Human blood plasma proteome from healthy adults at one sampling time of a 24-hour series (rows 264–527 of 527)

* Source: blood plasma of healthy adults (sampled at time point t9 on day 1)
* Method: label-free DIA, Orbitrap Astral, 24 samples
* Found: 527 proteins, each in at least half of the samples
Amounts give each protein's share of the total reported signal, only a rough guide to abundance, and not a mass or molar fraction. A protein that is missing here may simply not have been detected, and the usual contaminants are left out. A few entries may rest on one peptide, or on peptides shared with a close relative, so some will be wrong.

| rank | gene | name | amount (ppm) |
| --- | --- | --- | --- |
| 264 | TFRC | Transferrin receptor protein 1 | 25 |
| 265 | GAPDH | Glyceraldehyde-3-phosphate dehydrogenase | 25 |
| 266 | VWF | von Willebrand factor | 25 |
| 267 | DBH | Dopamine beta-hydroxylase | 24 |
| 268 | PFN1 | Profilin-1 | 24 |
| 269 | TNXB | Tenascin-X | 24 |
| 270 | MENT | Protein MENT | 23 |
| 271 | VASN | Vasorin | 23 |
| 272 | IGHV1-46 | Immunoglobulin heavy variable 1-46 | 22 |
| 273 | ANG | Angiogenin | 22 |
| 274 | COLEC11 | Collectin-11 | 21 |
| 275 | CFHR1 | Complement factor H-related protein 1 | 21 |
| 276 | CRTAC1 | Cartilage acidic protein 1 | 21 |
| 277 | TPM4 | Tropomyosin alpha-4 chain | 19 |
| 278 | LYVE1 | Lymphatic vessel endothelial hyaluronic acid receptor 1 | 19 |
| 279 | FCGR3A | Low affinity immunoglobulin gamma Fc region receptor III-A | 18 |
| 280 | ANPEP | Aminopeptidase N | 17 |
| 281 | MMRN2 | Multimerin-2 | 17 |
| 282 | THBS1 | Thrombospondin-1 | 17 |
| 283 | PEPD | Xaa-Pro dipeptidase | 17 |
| 284 | LCP1 | Plastin-2 | 16 |
| 285 | IGHV3-13 | Immunoglobulin heavy variable 3-13 | 16 |
| 286 | IGHV1-24 | Immunoglobulin heavy variable 1-24 | 16 |
| 287 | PROCR | Endothelial protein C receptor | 16 |
| 288 | IGKV2D-30 | Immunoglobulin kappa variable 2D-30 | 15 |
| 289 | APMAP | Adipocyte plasma membrane-associated protein | 15 |
| 290 | SPP2 | Secreted phosphoprotein 24 | 14 |
| 291 | PLXDC2 | Plexin domain-containing protein 2 | 14 |
| 292 | NDST3/NDST4 | Bifunctional heparan sulfate N-deacetylase/N-sulfotransferase 3 | 14 |
| 293 | IGLV10-54 | Immunoglobulin lambda variable 10-54 | 14 |
| 294 | GGH | Gamma-glutamyl hydrolase | 13 |
| 295 | CFL1 | Cofilin-1 | 13 |
| 296 | S100A9 | Protein S100-A9 | 13 |
| 297 | OLFM1 | Noelin | 13 |
| 298 | TUBA1C | Tubulin alpha-1C chain | 13 |
| 299 | MAN1A1 | Mannosyl-oligosaccharide 1,2-alpha-mannosidase IA | 12 |
| 300 | TAGLN2 | Transgelin-2 | 12 |
| 301 | PTGDS | Prostaglandin-H2 D-isomerase | 12 |
| 302 | MMP2 | 72 kDa type IV collagenase | 12 |
| 303 | LDHB | L-lactate dehydrogenase B chain | 12 |
| 304 | ADAMTS13 | A disintegrin and metalloproteinase with thrombospondin motifs 13 | 12 |
| 305 | S100A8 | Protein S100-A8 | 11 |
| 306 | IGLV5-37 | Immunoglobulin lambda variable 5-37 | 11 |
| 307 | IGLV1-36 | Immunoglobulin lambda variable 1-36 | 11 |
| 308 | LAMP2 | Lysosome-associated membrane glycoprotein 2 | 11 |
| 309 | PLA2G7 | Platelet-activating factor acetylhydrolase | 11 |
| 310 | COL18A1 | Collagen alpha-1(XVIII) chain | 11 |
| 311 | CHL1 | Neural cell adhesion molecule L1-like protein | 11 |
| 312 | IGLV3-27 | Immunoglobulin lambda variable 3-27 | 10 |
| 313 | COLEC10 | Collectin-10 | 10 |
| 314 | CFHR3 | Complement factor H-related protein 3 | 10 |
| 315 | HBG2 | Hemoglobin subunit gamma-2 | 9.9 |
| 316 | NCAM1 | Neural cell adhesion molecule 1 | 9.9 |
| 317 | IGFBP6 | Insulin-like growth factor-binding protein 6 | 9.7 |
| 318 | VCAM1 | Vascular cell adhesion protein 1 | 9.4 |
| 319 | COL6A3 | Collagen alpha-3(VI) chain | 9.2 |
| 320 | MYH9 | Myosin-9 | 8.9 |
| 321 | IGFBP4 | Insulin-like growth factor-binding protein 4 | 8.9 |
| 322 | IGKV1-12/IGKV1D-12 | Immunoglobulin kappa variable 1-12 | 8.5 |
| 323 | CRP | C-reactive protein | 8.4 |
| 324 | TLN1 | Talin-1 | 8.3 |
| 325 | F7 | Coagulation factor VII | 8.1 |
| 326 | RARRES2 | Retinoic acid receptor responder protein 2 | 8 |
| 327 | RAP1B | Ras-related protein Rap-1b | 7.9 |
| 328 | CCL14 | C-C motif chemokine 14 | 7.8 |
| 329 | PCOLCE | Procollagen C-endopeptidase enhancer 1 | 7.8 |
| 330 | ALDOA | Fructose-bisphosphate aldolase A | 7.7 |
| 331 | CD93 | Complement component C1q receptor | 7.4 |
| 332 | CDH13 | Cadherin-13 | 7 |
| 333 | ANGPTL3 | Angiopoietin-related protein 3 | 6.9 |
| 334 | LMAN2 | Vesicular integral-membrane protein VIP36 | 6.7 |
| 335 | FERMT3 | Fermitin family homolog 3 | 6.7 |
| 336 | PPIA | Peptidyl-prolyl cis-trans isomerase A | 6.5 |
| 337 | SOD3 | Extracellular superoxide dismutase [Cu-Zn] | 6.5 |
| 338 | CAMP | Cathelicidin antimicrobial peptide | 6.5 |
| 339 | SPARC | SPARC | 6.4 |
| 340 | PEBP4 | Phosphatidylethanolamine-binding protein 4 | 6.4 |
| 341 | CAP1 | Adenylyl cyclase-associated protein 1 | 6.3 |
| 342 | PTPRG | Receptor-type tyrosine-protein phosphatase gamma | 6.3 |
| 343 | PTPRJ | Receptor-type tyrosine-protein phosphatase eta | 6.2 |
| 344 | ICOSLG | ICOS ligand | 6.2 |
| 345 | CAT | Catalase | 6.1 |
| 346 | THBS4 | Thrombospondin-4 | 5.8 |
| 347 | PCSK9 | Proprotein convertase subtilisin/kexin type 9 | 5.8 |
| 348 | IGKV1-37/IGKV1D-37 | Probable non-functional immunoglobulinn kappa variable 1-37 | 5.7 |
| 349 | TUBB1 | Tubulin beta-1 chain | 5.4 |
| 350 | PKM | Pyruvate kinase PKM | 5.4 |
| 351 | KIT | Mast/stem cell growth factor receptor Kit | 5.3 |
| 352 | MCAM | Cell surface glycoprotein MUC18 | 5.2 |
| 353 | LDHA | L-lactate dehydrogenase A chain | 5.2 |
| 354 | IL6ST | Interleukin-6 receptor subunit beta | 5.2 |
| 355 | ADAMTSL4 | ADAMTS-like protein 4 | 5.2 |
| 356 | FBLN5 | Fibulin-5 | 5.1 |
| 357 | IGFBP5 | Insulin-like growth factor-binding protein 5 | 5.1 |
| 358 | PRG2 | Bone marrow proteoglycan | 5.1 |
| 359 | CTBS | Di-N-acetylchitobiase | 5 |
| 360 | HSPA8 | Heat shock cognate 71 kDa protein | 4.9 |
| 361 | IGLV3-12 | Immunoglobulin lambda variable 3-12 | 4.8 |
| 362 | GNPTG | N-acetylglucosamine-1-phosphotransferase subunit gamma | 4.8 |
| 363 | ALDOB | Fructose-bisphosphate aldolase B | 4.8 |
| 364 | IGFBP2 | Insulin-like growth factor-binding protein 2 | 4.7 |
| 365 | MYL6 | Myosin light polypeptide 6 | 4.6 |
| 366 | ACTN1 | Alpha-actinin-1 | 4.5 |
| 367 | IGHV3-30/IGHV3-30-5 | Immunoglobulin heavy variable 3-30 | 4.4 |
| 368 | CAVIN2 | Caveolae-associated protein 2 | 4.4 |
| 369 | TNC | Tenascin | 4.4 |
| 370 | ABI3BP | Target of Nesh-SH3 | 4.3 |
| 371 | YWHAZ | 14-3-3 protein zeta/delta | 4.3 |
| 372 | ZYX | Zyxin | 4.2 |
| 373 | SLC4A1 | Band 3 anion transport protein | 4.2 |
| 374 | BLVRB | Flavin reductase (NADPH) | 4.2 |
| 375 | IGKV5-2 | Immunoglobulin kappa variable 5-2 | 4.1 |
| 376 | IGHV4-38-2 | Immunoglobulin heavy variable 4-38-2 | 4 |
| 377 | S100A4 | Protein S100-A4 | 4 |
| 378 | IGLV5-52 | Immunoglobulin lambda variable 5-52 | 4 |
| 379 | H6PD | GDH/6PGL endoplasmic bifunctional protein | 3.9 |
| 380 | IGKV1D-8 | Immunoglobulin kappa variable 1D-8 | 3.8 |
| 381 | PRDX6 | Peroxiredoxin-6 | 3.8 |
| 382 | ICAM1 | Intercellular adhesion molecule 1 | 3.8 |
| 383 | PZP | Pregnancy zone protein | 3.8 |
| 384 | SPARCL1 | SPARC-like protein 1 | 3.8 |
| 385 | ENPP2 | Autotaxin | 3.7 |
| 386 | PDLIM1 | PDZ and LIM domain protein 1 | 3.6 |
| 387 | MINPP1 | Multiple inositol polyphosphate phosphatase 1 | 3.6 |
| 388 | IGFBP7 | Insulin-like growth factor-binding protein 7 | 3.6 |
| 389 | SLC3A2 | Amino acid transporter heavy chain SLC3A2 | 3.6 |
| 390 | ITLN1 | Intelectin-1 | 3.5 |
| 391 | GSR | Glutathione reductase, mitochondrial | 3.5 |
| 392 | TIMP2 | Metalloproteinase inhibitor 2 | 3.5 |
| 393 | PLEK | Pleckstrin | 3.3 |
| 394 | PGK1 | Phosphoglycerate kinase 1 | 3.3 |
| 395 | CALM1/CALM2/CALM3 | Calmodulin-1 | 3.2 |
| 396 | PVR | Poliovirus receptor | 3.1 |
| 397 | LILRA3 | Leukocyte immunoglobulin-like receptor subfamily A member 3 | 3.1 |
| 398 | HYOU1 | Hypoxia up-regulated protein 1 | 3 |
| 399 | MGP | Matrix Gla protein | 3 |
| 400 | MSN | Moesin | 3 |
| 401 | BST1 | ADP-ribosyl cyclase/cyclic ADP-ribose hydrolase 2 | 2.9 |
| 402 | CKM | Creatine kinase M-type | 2.9 |
| 403 | ITGA2B | Integrin alpha-IIb | 2.8 |
| 404 | TPM1 | Tropomyosin alpha-1 chain | 2.8 |
| 405 | CNTN1 | Contactin-1 | 2.8 |
| 406 | ENO1 | Alpha-enolase | 2.8 |
| 407 | HLA-B | HLA class I histocompatibility antigen, B alpha chain | 2.8 |
| 408 | IGHV1-69D | Immunoglobulin heavy variable 1-69D | 2.8 |
| 409 | ALCAM | CD166 antigen | 2.7 |
| 410 | FSTL1 | Follistatin-related protein 1 | 2.7 |
| 411 | DPP4 | Dipeptidyl peptidase 4 | 2.7 |
| 412 | ISLR | Immunoglobulin superfamily containing leucine-rich repeat protein | 2.6 |
| 413 | POSTN | Periostin | 2.6 |
| 414 | GSTO1 | Glutathione S-transferase omega-1 | 2.5 |
| 415 | TXN | Thioredoxin | 2.4 |
| 416 | SERPINA11 | Serpin A11 | 2.2 |
| 417 | ITGB3 | Integrin beta-3 | 2.2 |
| 418 | RNASE4 | Ribonuclease 4 | 2.2 |
| 419 | CORO1A | Coronin-1A | 2.1 |
| 420 | B3GNT2 | N-acetyllactosaminide beta-1,3-N-acetylglucosaminyltransferase 2 | 2 |
| 421 | MYL12A/MYL12B | Myosin regulatory light chain 12A | 2 |
| 422 | S100A6 | Protein S100-A6 | 2 |
| 423 | OAF | Out at first protein homolog | 2 |
| 424 | MAN2A1 | Alpha-mannosidase 2 | 1.9 |
| 425 | TUBB | Tubulin beta chain | 1.9 |
| 426 | HSP90B1 | Endoplasmin | 1.9 |
| 427 | HSPG2 | Basement membrane-specific heparan sulfate proteoglycan core protein | 1.8 |
| 428 | NID1 | Nidogen-1 | 1.8 |
| 429 | ROBO4 | Roundabout homolog 4 | 1.8 |
| 430 | HLA-C | HLA class I histocompatibility antigen, C alpha chain | 1.8 |
| 431 | NRP1 | Neuropilin-1 | 1.8 |
| 432 | VNN1 | Pantetheinase | 1.8 |
| 433 | ADAMDEC1 | ADAM DEC1 | 1.7 |
| 434 | CACNA2D1 | Voltage-dependent calcium channel subunit alpha-2/delta-1 | 1.6 |
| 435 | P4HB | Protein disulfide-isomerase | 1.6 |
| 436 | CD109 | CD109 antigen | 1.6 |
| 437 | CADM1 | Cell adhesion molecule 1 | 1.6 |
| 438 | DMKN | Dermokine | 1.6 |
| 439 | OGN | Mimecan | 1.5 |
| 440 | B4GALT1 | Beta-1,4-galactosyltransferase 1 | 1.4 |
| 441 | GP5 | Platelet glycoprotein V | 1.4 |
| 442 | IGLV4-3 | Immunoglobulin lambda variable 4-3 | 1.4 |
| 443 | AMY2A | Pancreatic alpha-amylase | 1.4 |
| 444 | LTF | Lactotransferrin | 1.3 |
| 445 | PARVB | Beta-parvin | 1.3 |
| 446 | MB | Myoglobin | 1.3 |
| 447 | PRAP1 | Proline-rich acidic protein 1 | 1.3 |
| 448 | TKT | Transketolase | 1.3 |
| 449 | KRTDAP | Keratinocyte differentiation-associated protein | 1.3 |
| 450 | DSG2 | Desmoglein-2 | 1.3 |
| 451 | SLC2A1 | Solute carrier family 2, facilitated glucose transporter member 1 | 1.3 |
| 452 | LRP1 | Prolow-density lipoprotein receptor-related protein 1 | 1.2 |
| 453 | FCGR2A | Low affinity immunoglobulin gamma Fc region receptor II-a | 1.2 |
| 454 | SRGN | Serglycin | 1.2 |
| 455 | RPS27A/UBB/UBC/… | Ubiquitin-ribosomal protein eS31 fusion protein | 1.2 |
| 456 | HSP90AA1 | Heat shock protein HSP 90-alpha | 1.2 |
| 457 | UMOD | Uromodulin | 1.1 |
| 458 | RSU1 | Ras suppressor protein 1 | 1.1 |
| 459 | SELENBP1 | Methanethiol oxidase | 1.1 |
| 460 | GLIPR2 | Golgi-associated plant pathogenesis-related protein 1 | 1.1 |
| 461 | MMRN1 | Multimerin-1 | 1.1 |
| 462 | ENG | Endoglin | 1.1 |
| 463 | CORO1C | Coronin-1C | 1 |
| 464 | LIMS1 | LIM and senescent cell antigen-like-containing domain protein 1 | 1 |
| 465 | FGL1 | Fibrinogen-like protein 1 | 0.99 |
| 466 | CA2 | Carbonic anhydrase 2 | 0.98 |
| 467 | IGHV2-70 | Immunoglobulin heavy variable 2-70 | 0.97 |
| 468 | HSPB1 | Heat shock protein beta-1 | 0.97 |
| 469 | CD163 | Scavenger receptor cysteine-rich type 1 protein M130 | 0.93 |
| 470 | NAGLU | Alpha-N-acetylglucosaminidase | 0.79 |
| 471 | LCN2 | Neutrophil gelatinase-associated lipocalin | 0.78 |
| 472 | NEO1 | Neogenin | 0.73 |
| 473 | FGFBP2 | Fibroblast growth factor-binding protein 2 | 0.71 |
| 474 | SH3BGRL3 | SH3 domain-binding glutamic acid-rich-like protein 3 | 0.7 |
| 475 | CPQ | Carboxypeptidase Q | 0.68 |
| 476 | MYL9 | Myosin regulatory light polypeptide 9 | 0.67 |
| 477 | IHH | Indian hedgehog protein | 0.64 |
| 478 | CRHBP | Corticotropin-releasing factor-binding protein | 0.63 |
| 479 | RAN | GTP-binding nuclear protein Ran | 0.61 |
| 480 | LAMP1 | Lysosome-associated membrane glycoprotein 1 | 0.59 |
| 481 | STK26/STK25 | Serine/threonine-protein kinase 26 | 0.58 |
| 482 | ARF3/ARF1 | ADP-ribosylation factor 3 | 0.58 |
| 483 | CA6 | Carbonic anhydrase 6 | 0.58 |
| 484 | CALR | Calreticulin | 0.55 |
| 485 | COL6A1 | Collagen alpha-1(VI) chain | 0.55 |
| 486 | HYAL1 | Hyaluronidase-1 | 0.54 |
| 487 | RAB15 | Ras-related protein Rab-15 | 0.54 |
| 488 | AOC3 | Amine oxidase [copper-containing] 3 | 0.52 |
| 489 | SOD1 | Superoxide dismutase [Cu-Zn] | 0.5 |
| 490 | FBN1 | Fibrillin-1 | 0.49 |
| 491 | FUCA1 | Tissue alpha-L-fucosidase | 0.48 |
| 492 | DPEP2 | Dipeptidase 2 | 0.47 |
| 493 | ANTXR2 | Anthrax toxin receptor 2 | 0.45 |
| 494 | MMP9 | Matrix metalloproteinase-9 | 0.45 |
| 495 | NCAM2 | Neural cell adhesion molecule 2 | 0.44 |
| 496 | CST6 | Cystatin-M | 0.41 |
| 497 | SNED1 | Sushi, nidogen and EGF-like domain-containing protein 1 | 0.41 |
| 498 | FAH | Fumarylacetoacetase | 0.4 |
| 499 | CDH1 | Cadherin-1 | 0.35 |
| 500 | MDH1 | Malate dehydrogenase, cytoplasmic | 0.33 |
| 501 | TPM3 | Tropomyosin alpha-3 chain | 0.29 |
| 502 | EIF5A | Eukaryotic translation initiation factor 5A-1 | 0.25 |
| 503 | FGFR1 | Fibroblast growth factor receptor 1 | 0.25 |
| 504 | CNTN4 | Contactin-4 | 0.24 |
| 505 | CCDC126 | Coiled-coil domain-containing protein 126 | 0.24 |
| 506 | ILK | Scaffold protein ILK | 0.24 |
| 507 | LTBP1 | Latent-transforming growth factor beta-binding protein 1 | 0.22 |
| 508 | MADCAM1 | Mucosal addressin cell adhesion molecule 1 | 0.16 |
| 509 | B3GNT8 | UDP-GlcNAc:betaGal beta-1,3-N-acetylglucosaminyltransferase 8 | 0.15 |
| 510 | ANGPTL6 | Angiopoietin-related protein 6 | 0.12 |
| 511 | CHGA | Chromogranin-A | 0.12 |
| 512 | OSMR | Oncostatin-M-specific receptor subunit beta | 0.11 |
| 513 | CLIC1 | Chloride intracellular channel protein 1 | 0.11 |
| 514 | SEMA4B | Semaphorin-4B | 0.1 |
| 515 | CILP2 | Cartilage intermediate layer protein 2 | 0.099 |
| 516 | PRKCSH | Glucosidase 2 subunit beta | 0.094 |
| 517 | MRC1 | Macrophage mannose receptor 1 | 0.092 |
| 518 | MMP14 | Matrix metalloproteinase-14 | 0.081 |
| 519 | ARPC5 | Actin-related protein 2/3 complex subunit 5 | 0.056 |
| 520 | PARK7 | Parkinson disease protein 7 | 0.05 |
| 521 | MTPN | Myotrophin | 0.049 |
| 522 | MARCO | Macrophage receptor MARCO | 0.036 |
| 523 | GP9 | Platelet glycoprotein IX | 0.032 |
| 524 | LGALS3 | Galectin-3 | 0.029 |
| 525 | ANK1 | Ankyrin-1 | 0.029 |
| 526 | HSPA1A/HSPA1B | Heat shock 70 kDa protein 1A | 0.024 |
| 527 | SOD2 | Superoxide dismutase [Mn], mitochondrial | 0.014 |